== SWI5 (Transcriptional factor SWI5) in Saccharomyces cerevisiae [P08153] ==

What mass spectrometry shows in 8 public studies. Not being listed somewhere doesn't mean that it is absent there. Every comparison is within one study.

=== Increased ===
* Saccharomyces cerevisiae cells; 42 °C for 60 min vs 25 °C, Hsf1-depleted Msn2/4-deleted cells: 5.6x (n=3)
* Saccharomyces cerevisiae cells; 37 °C for 60 min vs 25 °C, Hsf1-depleted Msn2/4-deleted cells: 11x (n=3)
* W303 Saccharomyces cerevisiae cells synchronized in G1 with alpha factor and released; nocodazole mitotic arrest (90 min) vs early S-phase (30 min) after release from G1: 4.2x (n=3)

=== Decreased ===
* Saccharomyces cerevisiae BY4741 cells; 2 h glycerol at 37°C vs glucose, wild type: 2.2x (n=4)
* haploid Saccharomyces cerevisiae cells grown in SCD medium; glucose starvation in SC medium for 20 h vs exponential growth in glucose medium: 1.9x (n=4)

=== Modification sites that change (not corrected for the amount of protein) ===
* S225 phosphorylation (P08153): Saccharomyces cerevisiae wild-type cells grown in synthetic dextrose complete medium; nitrogen starvation vs exponential growth, wild type: 1.5x lower (n=6)
* S300 phosphorylation (P08153): Saccharomyces cerevisiae wild-type cells grown in synthetic dextrose complete medium; nitrogen starvation vs exponential growth, wild type: 1.8x lower (n=6)
* S376 phosphorylation (P08153): W303 Saccharomyces cerevisiae cells synchronized in G1 with alpha factor and released; nocodazole mitotic arrest (90 min) vs early S-phase (30 min) after release from G1: 4.3x higher (n=3)
* S376 phosphorylation (P08153): Saccharomyces cerevisiae wild-type cells grown in synthetic dextrose complete medium; nitrogen starvation vs exponential growth, wild type: 1.9x lower (n=6)
* S397 phosphorylation (P08153): Saccharomyces cerevisiae BY4741 cells; starvation vs exponential growth: quantified only in Exponential (n=2)
* S397 and/or T401 phosphorylation (P08153): Saccharomyces cerevisiae wild-type cells grown in synthetic dextrose complete medium; nitrogen starvation vs exponential growth, wild type: 2x lower (n=6)
* S411 phosphorylation (P08153): Saccharomyces cerevisiae wild-type cells grown in synthetic dextrose complete medium; nitrogen starvation vs exponential growth, wild type: 14x lower (n=6)
* S412 phosphorylation (P08153): Saccharomyces cerevisiae cells grown in synthetic dextrose complete medium; rapamycin for 1 h vs untreated, in npr1 deletion cells: 3.1x lower (n=3)
* S488 phosphorylation (P08153): Saccharomyces cerevisiae cells grown in synthetic dextrose complete medium; rapamycin for 1 h vs untreated, in npr1 deletion cells: 1.6x higher (n=3)
* S488 phosphorylation (P08153): Saccharomyces cerevisiae wild-type cells grown in synthetic dextrose complete medium; nitrogen starvation vs exponential growth, wild type: 1.9x lower (n=6)
* S492 phosphorylation (P08153): Saccharomyces cerevisiae wild-type cells grown in synthetic dextrose complete medium; nitrogen starvation vs exponential growth, wild type: 2x lower (n=6)
* S492 phosphorylation (P08153): Saccharomyces cerevisiae BY4741 cells; starvation vs exponential growth: quantified only in Exponential (n=2)
* S505 phosphorylation (P08153): Saccharomyces cerevisiae wild-type cells grown in synthetic dextrose complete medium; nitrogen starvation vs exponential growth, wild type: 1.6x lower (n=6)
* S505 phosphorylation (P08153): Saccharomyces cerevisiae BY4741 cells; starvation vs exponential growth: quantified only in Exponential (n=2)
* S522 phosphorylation (P08153): W303 Saccharomyces cerevisiae cells synchronized in G1 with alpha factor and released; nocodazole mitotic arrest (90 min) vs early S-phase (30 min) after release from G1: 2.5x higher (n=3)
* S659 phosphorylation (P08153): Saccharomyces cerevisiae wild-type cells grown in synthetic dextrose complete medium; nitrogen starvation vs exponential growth, wild type: 1.6x lower (n=6)
* S660 phosphorylation (P08153): Saccharomyces cerevisiae BY4741 cells; starvation vs exponential growth: 38x lower (n=2)
* S664 phosphorylation (P08153): Saccharomyces cerevisiae cells grown in SD medium; 8 days of starvation vs exponential growth, both untreated: quantified only in exponential untreated (n=3)
* S664 phosphorylation (P08153): Saccharomyces cerevisiae wild-type cells grown in synthetic dextrose complete medium; nitrogen starvation vs exponential growth, wild type: 2.1x lower (n=6)
* S664 phosphorylation (P08153): Saccharomyces cerevisiae BY4741 cells; starvation vs exponential growth: 47x lower (n=2)
* S702 phosphorylation (P08153): W303 Saccharomyces cerevisiae cells synchronized in G1 with alpha factor and released; nocodazole mitotic arrest (90 min) vs early S-phase (30 min) after release from G1: 4.4x higher (n=3)
* S702 phosphorylation (P08153): Saccharomyces cerevisiae wild-type cells grown in synthetic dextrose complete medium; nitrogen starvation vs exponential growth, wild type: 1.6x lower (n=6)
* T323 phosphorylation (P08153): Saccharomyces cerevisiae wild-type cells grown in synthetic dextrose complete medium; nitrogen starvation vs exponential growth, wild type: 2.1x lower (n=6)
* T339 phosphorylation (P08153): W303 Saccharomyces cerevisiae cells synchronized in G1 with alpha factor and released; nocodazole mitotic arrest (90 min) vs early S-phase (30 min) after release from G1: 3.8x higher (n=3)
* T339 phosphorylation (P08153): Saccharomyces cerevisiae wild-type cells grown in synthetic dextrose complete medium; nitrogen starvation vs exponential growth, wild type: 2.2x lower (n=6)
* T418 phosphorylation (P08153): Saccharomyces cerevisiae wild-type cells grown in synthetic dextrose complete medium; nitrogen starvation vs exponential growth, wild type: 1.9x lower (n=6)
* T490 phosphorylation (P08153): Saccharomyces cerevisiae wild-type cells grown in synthetic dextrose complete medium; nitrogen starvation vs exponential growth, wild type: 1.6x lower (n=6)
* T490 phosphorylation (P08153): Saccharomyces cerevisiae BY4741 cells; starvation vs exponential growth: quantified only in Exponential (n=2)
* T520 phosphorylation (P08153): Saccharomyces cerevisiae wild-type cells grown in synthetic dextrose complete medium; nitrogen starvation vs exponential growth, wild type: 2.3x lower (n=6)